# Fkbp6 Inactive peptidyl-prolyl cis-trans isomerase FKBP6 in Rattus norvegicus

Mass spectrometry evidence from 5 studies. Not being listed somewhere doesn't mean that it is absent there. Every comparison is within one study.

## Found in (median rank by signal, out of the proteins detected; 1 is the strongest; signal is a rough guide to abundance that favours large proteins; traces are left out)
- testis — no. 1100 of 3000 (4 studies, 780 to 1900)
- spermatocytes — no. 2100 of 4300 (1 study)
- spermatids — no. 2400 of 4200 (1 study)
- Sertoli cells — no. 3000 of 4400 (1 study)

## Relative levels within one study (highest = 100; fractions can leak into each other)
- testis 100

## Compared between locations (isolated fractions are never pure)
- Rattus norvegicus; testis vs liver, both fresh frozen: quantified only in testis frozen (n=4)
- Rattus norvegicus; testis vs kidney: quantified only in testis (n=4)